Homo sapiens Complement C4-A (C4A) (entries 1 to 243 of 487)

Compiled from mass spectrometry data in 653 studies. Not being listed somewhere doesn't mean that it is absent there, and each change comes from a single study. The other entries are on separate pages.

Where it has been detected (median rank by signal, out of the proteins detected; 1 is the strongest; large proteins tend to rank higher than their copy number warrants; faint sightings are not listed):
- wound fluid  #12 of 750 (1 study)
- mural thrombus  #24 of 1700 (1 study)
- bile  #32 of 2000 (2 studies, 29 to 34)
- uterine fluid  #40 of 2400 (1 study)
- blood  #24 of 760 (2 studies, 11 to 36)
- skeletal muscle interstitial fluid  #20 of 380 (1 study)
- vitreous humor  #26 of 600 (4 studies, 5 to 85)
- gingival crevicular fluid  #34 of 880 (1 study)
- nasal secretions  #43 of 1400 (1 study)
- naive T cells  #96 of 5400 (1 study)
- thyroid  #58 of 1900 (3 studies, 36 to 380)
- breast  #90 of 4200 (4 studies, 34 to 550)
- synovial fluid  #24 of 250 (2 studies, 20 to 29)
- right atrium  #120 of 5200 (2 studies, 97 to 150)
- metastatic tumor  #84 of 2100 (1 study)
- gingival crevicular fluid (Homo sapiens with microbial community)  #92 of 2500 (1 study)
- sural nerve  #58 of 920 (1 study)
- surgical drain fluid  #83 of 1700 (1 study)
- infected red blood cells (Plasmodium falciparum with Homo sapiens)  #92 of 1900 (1 study)
- glomerulus  #92 of 1800 (5 studies, 30 to 1100)
- breast milk  #47 of 460 (1 study)
- 3D bone model  #130 of 3300 (1 study)
- kidney cortex  #180 of 6200 (1 study)
- meningioma  #79 of 1100 (1 study)
- visceral adipose tissue  #96 of 1600 (1 study)
- follicular fluid  #78 of 980 (1 study)
- adrenal medulla  #120 of 2400 (1 study)
- blood serum  #47 of 320 (30 studies, middle half 26 to 78)
- infrarenal aorta  #130 of 2300 (1 study)
- left atrial appendage  #130 of 2200 (1 study)
- left atrium  #200 of 5300 (1 study)
- paraganglioma  #170 of 3500 (1 study)
- outer annulus fibrosus  #110 of 1500 (1 study)
- aqueous humor  #80 of 740 (6 studies, 15 to 160)
- femoral artery  #180 of 3600 (1 study)
- lymph  #49 of 250 (1 study)
- ovarian carcinoma  #210 of 4400 (1 study)
- colon submucosa/wall  #180 of 3000 (1 study)
- glomeruli  #100 of 1000 (4 studies, 35 to 270)
- blood plasma  #60 of 320 (65 studies, middle half 29 to 95)
- craniopharyngioma  #200 of 3600 (1 study)
- dermal interstitial fluid  #100 of 900 (1 study)
- trigeminal ganglion  #170 of 2300 (1 study)
- dermis  #150 of 1800 (2 studies, 140 to 160)
- WI-38 cells  #180 of 2500 (1 study)
- adrenal gland  #310 of 6300 (3 studies, 200 to 2800)
- tear fluid and conjunctival cells  #140 of 1100 (1 study)
- cerebrospinal fluid  #110 of 680 (30 studies, middle half 71 to 150)
- cerebral thrombus  #100 of 530 (1 study)
- dental calculus (microbial community with Homo sapiens)  #46 of 90 (2 studies, 42 to 49)
- anus  #250 of 2600 (1 study)
- midbrain organoids  #390 of 6300 (1 study)
- appendix  #220 of 2000 (1 study)
- articular cartilage superficial zone  #55 of 120 (1 study)
- carotid artery  #87 of 280 (1 study)
- MCF7-TR cells  #300 of 3100 (1 study)
- blood plasma (Homo sapiens with Severe acute respiratory syndrome coronavirus 2)  #92 of 290 (1 study)
- thoracic aorta  #450 of 6800 (1 study)
- feces (microbial community with Homo sapiens)  #220 of 1600 (1 study)
- tonsil  #350 of 3600 (2 studies, 110 to 580)
- chorionic villi  #160 of 770 (1 study)
- right atrial appendage  #380 of 3900 (1 study)
- seminal vesicle  #260 of 1800 (1 study)
- oral squamous cell carcinoma tissue  #250 of 1700 (1 study)
- brain  #450 of 5100 (3 studies, 230 to 1300)
- bone marrow plasma cells  #500 of 5900 (1 study)
- nasal mucosa  #200 of 860 (1 study)
- placenta  #340 of 2500 (1 study)
- ovarian tumor  #620 of 7700 (2 studies, 71 to 1200)
- thyroid gland  #450 of 4000 (1 study)
- ileum  #430 of 3500 (1 study)
- colon  #440 of 3600 (6 studies, 100 to 880)
- urine  #240 of 1100 (11 studies, middle half 110 to 320)
- anterior lens capsule  #570 of 5500 (1 study)
- dental pulp  #230 of 870 (1 study)
- CA1 region of hippocampus  #570 of 5300 (1 study)
- sonicate fluid  #350 of 1900 (2 studies, 340 to 370)
- pancreas  #650 of 6200 (3 studies, 480 to 2500)
- thrombus  #350 of 1800 (2 studies, 96 to 600)
- liver  #580 of 4800 (18 studies, middle half 340 to 790)
- head and neck squamous cell carcinoma tumor  #810 of 9200 (1 study)
- bronchoalveolar lavage fluid  #380 of 1900 (4 studies, 17 to 1100)
- heart  #460 of 2800 (5 studies, 240 to 1200)
- saliva  #230 of 630 (6 studies, 140 to 750)
- urinary bladder  #520 of 3100 (2 studies, 300 to 730)
- primary hepatocytes  #690 of 5400 (2 studies, 620 to 760)
- skin  #550 of 3400 (10 studies, middle half 400 to 1700)
- seroma fluid  #140 of 210 (1 study)
- tumor  #760 of 6200 (1 study)
- lens  #310 of 980 (1 study)
- cervix  #210 of 460 (1 study)
- vertebral bone  #190 of 360 (1 study)
- prefrontal cortex  #720 of 5000 (2 studies, 170 to 1300)
- exhaled breath condensate (Homo sapiens with Mycobacterium tuberculosis)  #160 of 240 (1 study)
- ovary  #620 of 3600 (2 studies, 110 to 1100)
- hippocampus  #670 of 4200 (3 studies, 660 to 2400)
- sputum  #390 of 1400 (4 studies, 23 to 1200)
- left ventricle  #770 of 5000 (3 studies, 320 to 2400)
- dermal fibroblasts  #840 of 5700 (6 studies, 400 to 2000)
- metastatic pancreatic ductal adenocarcinoma tumor  #940 of 7000 (1 study)
- lymph node  #500 of 2000 (1 study)
- myocardium  #600 of 2800 (1 study)
- LP-1 cells  #1000 of 8100 (1 study)
- red blood cells  #310 of 700 (2 studies, 300 to 310)
- gastric tumor stroma  #460 of 1500 (1 study)
- bile duct  #620 of 2800 (2 studies, 450 to 780)
- lung fibroblasts on scaffold  #240 of 390 (1 study)
- perirhinal cortex  #860 of 4900 (1 study)
- NP/inner annulus fibrosus  #390 of 990 (1 study)
- medulla oblongata  #670 of 2900 (1 study)
- tear fluid  #610 of 2400 (5 studies, 190 to 850)
- OPM-2 cells  #1100 of 8100 (1 study)
- colon goblet cells  #1000 of 6800 (1 study)
- platelets  #770 of 3500 (2 studies, 530 to 1000)
- white matter  #790 of 3600 (3 studies, 560 to 1200)
- inner limiting membrane  #350 of 670 (1 study)
- entorhinal cortex  #950 of 4800 (1 study)
- parietal cortex  #840 of 3700 (1 study)
- liver microtissues  #500 of 1300 (1 study)
- mitral valve  #610 of 1900 (2 studies, 70 to 1100)
- temporal lobe  #880 of 3800 (1 study)
- tubulointerstitium  #520 of 1300 (1 study)
- umbilical artery  #330 of 500 (1 study)
- melanoma  #1200 of 6100 (2 studies, 130 to 2200)
- epiretinal membrane  #510 of 1200 (1 study)
- mammary xenograft tumor (Homo sapiens with Mus musculus)  #1400 of 8100 (1 study)
- left ventricle myocardium  #810 of 2700 (2 studies, 440 to 1200)
- hepatocytes  #1000 of 4100 (5 studies, 160 to 3100)
- temporal artery  #1000 of 4200 (1 study)
- mammary gland  #500 of 950 (1 study)
- endometrium  #1000 of 4000 (1 study)
- semen  #580 of 1300 (2 studies, 220 to 950)
- HepG2 cells  #1400 of 6700 (13 studies, middle half 880 to 1800)
- jejunal mucosa  #1400 of 6400 (1 study)
- iPSC-derived cardioids  #1200 of 4600 (1 study)
- lung  #900 of 2800 (8 studies, middle half 360 to 1700)
- motor cortex  #990 of 3000 (1 study)
- gastric tumor tissue immune cells  #730 of 1600 (1 study)
- Merkel cell carcinoma xenograft tumor (Homo sapiens with Mus musculus)  #1900 of 11000 (1 study)
- meninges  #910 of 2400 (1 study)
- Huh7 cells  #1700 of 8200 (5 studies, 1500 to 4400)
- olfactory neuroepithelial cells  #1000 of 2900 (1 study)
- occipital artery  #1200 of 4200 (1 study)
- HepaRG cells  #920 of 2400 (1 study)
- coronary artery smooth muscle cells  #1100 of 3600 (2 studies, 680 to 1600)
- distal colon  #760 of 1600 (1 study)
- pancreatic tumor  #1700 of 7600 (3 studies, 1400 to 3300)
- middle temporal gyrus  #1100 of 3200 (1 study)
- memory T cells  #1500 of 5500 (1 study)
- liver metastasis  #1600 of 7000 (1 study)
- proximal colon  #780 of 1600 (1 study)
- lymph node perfusate  #780 of 1500 (1 study)
- temporal cortex  #1500 of 5300 (1 study)
- HEL cells  #1500 of 5500 (1 study)
- meibomian gland carcinoma cells  #1300 of 3800 (1 study)
- glioblastoma  #1700 of 6400 (3 studies, 1100 to 2700)
- dental plaque (microbial community with Homo sapiens)  #1100 of 2500 (1 study)
- Tig120 fibroblasts  #1300 of 3500 (1 study)
- sensorimotor cortex  #1200 of 3200 (1 study)
- macrophages  #1400 of 3900 (1 study)
- heart left ventricle  #1400 of 4300 (4 studies, 450 to 3200)
- frontal cortex  #1400 of 4100 (3 studies, 1100 to 1600)
- BT-549 cells  #1800 of 6100 (2 studies, 1200 to 2400)
- liver spheroids  #870 of 1500 (1 study)
- bone marrow mesenchymal stem cells  #1500 of 4000 (1 study)
- myotubes  #1600 of 4800 (1 study)
- exocrine pancreas parenchyma  #1200 of 2500 (1 study)
- tumor interstitial fluid  #1100 of 2200 (1 study)
- skeletal muscle fibers  #1100 of 2100 (4 studies, 790 to 1600)
- amnion  #1100 of 2100 (1 study)
- esophagus  #1900 of 5900 (2 studies, 180 to 3600)
- right ventricle myocardium  #1300 of 2600 (1 study)
- terminal ileum  #960 of 1500 (1 study)
- skeletal muscle  #1200 of 2400 (11 studies, middle half 820 to 1600)
- high-grade glioma  #1700 of 4600 (1 study)
- synovial fibroblasts  #1200 of 2200 (1 study)
- colorectal tumor  #1800 of 5100 (4 studies, 1300 to 2800)
- substantia nigra  #1800 of 5000 (2 studies, 1300 to 2300)
- gingiva  #970 of 1400 (1 study)
- prostate  #1300 of 2500 (3 studies, 210 to 2200)
- pancreatic cancer cells  #1600 of 4000 (1 study)
- cartilage chondrocytes  #1400 of 3100 (1 study)
- kidney  #1700 of 3600 (2 studies, 190 to 3200)
- colon organoids  #2500 of 7500 (1 study)
- breast tumor  #1500 of 2900 (3 studies, 100 to 1900)
- pancreatic tumor stroma  #1300 of 1900 (1 study)
- colon mucosa  #1900 of 4200 (3 studies, 190 to 2800)
- transplanted colon organoids  #2100 of 4700 (1 study)
- hepatocyte spheroids  #1700 of 3100 (2 studies, 1300 to 2100)
- lung tumor  #2000 of 4100 (4 studies, 1500 to 3100)
- kidney tubulointerstitium  #2500 of 6800 (1 study)
- THP-1 macrophages (Homo sapiens with Vaccinia virus)  #2600 of 7200 (1 study)
- blood outgrowth endothelial cells  #2800 of 8300 (1 study)
- coronary artery endothelial cells  #2200 of 4800 (2 studies, 1300 to 3000)
- ACH-3P cells  #1600 of 2600 (1 study)
- cardiac endothelial cells  #3000 of 8400 (1 study)
- blood neutrophils  #1900 of 3100 (3 studies, 290 to 2900)
- stratum corneum  #2100 of 3500 (1 study)
- SNU-387 cells  #2800 of 6300 (2 studies, 2600 to 2900)
- fibroblastic foci  #1800 of 2700 (1 study)
- articular chondrocytes  #3000 of 7200 (1 study)
- Ewing sarcoma xenograft tumors (Homo sapiens with Mus musculus)  #2600 of 5600 (1 study)
- liver endothelial cells  #3300 of 8400 (1 study)
- endothelial colony forming cells  #3300 of 8300 (1 study)
- medulloblastoma  #3200 of 7700 (2 studies, 1700 to 4700)
- kidney endothelial cells  #3400 of 8500 (1 study)
- intestinal epithelial cell monolayers  #2700 of 5500 (1 study)
- pancreatic stroma  #2700 of 5300 (1 study)
- interventricular septum  #2700 of 5400 (1 study)
- brain endothelial cells  #3400 of 8500 (1 study)
- skin fibroblasts  #3200 of 7300 (2 studies, 2700 to 3700)
- occipital cortex  #2300 of 3800 (1 study)
- monocyte-derived mature dendritic cells (Homo sapiens with Human alphaherpesvirus 2)  #2300 of 3800 (1 study)
- differentiated neural progenitor cells  #2900 of 5900 (1 study)
- HUVEC  #3100 of 6400 (2 studies, 1900 to 4200)
- hepatic stellate cells  #3100 of 6400 (1 study)
- umbilical vein endothelial cells  #3100 of 6500 (1 study)
- pancreatic neuroendocrine neoplasm  #3300 of 7000 (1 study)
- monocyte-derived macrophages  #3100 of 6300 (2 studies, 2700 to 3500)
- HFFF2 cells  #3200 of 6700 (1 study)
- LS180 cells  #4100 of 11000 (1 study)
- CD4+CCR6+ T cells  #2800 of 5000 (1 study)
- exocrine pancreas  #3300 of 6700 (1 study)
- endothelial cells  #2600 of 4300 (1 study)
- aortic endothelial cells  #3800 of 8600 (1 study)
- H441 cells  #3000 of 5400 (2 studies, 1400 to 4600)
- HFFF-TERT fibroblasts (Homo sapiens with Vaccinia virus)  #3100 of 5800 (1 study)
- pheochromocytoma cells  #2500 of 3600 (1 study)
- U2OS cells  #3800 of 8000 (2 studies, 3700 to 3800)
- OVCAR-8 cells  #3300 of 6000 (1 study)
- H1299 cells  #3700 of 7500 (2 studies, 2600 to 4800)
- placenta barrier model  #3600 of 7000 (1 study)
- THP-1 macrophages  #3400 of 6300 (2 studies, 2600 to 4200)
- cerebral cortex  #3400 of 6200 (2 studies, 3000 to 3800)
- lung endothelial cells  #4000 of 8500 (1 study)
- pericytes  #3600 of 6500 (1 study)
- LX-2 cells  #3800 of 7300 (2 studies, 3800 to 3900)
- MEL202 R625G-DEG cells  #4100 of 7900 (1 study)
- pericytes (Homo sapiens with Severe acute respiratory syndrome coronavirus 2)  #3800 of 6500 (1 study)
- MCF10A cells  #4300 of 8400 (2 studies, 3700 to 4900)
- pancreatic islets  #3600 of 5800 (2 studies, 2600 to 4500)
- pericytes (Homo sapiens with Human immunodeficiency virus 1 with Severe acute respiratory syndrome coronavirus 2)  #3800 of 6500 (1 study)
- PC-3 cells  #4200 of 7700 (2 studies, 2300 to 6100)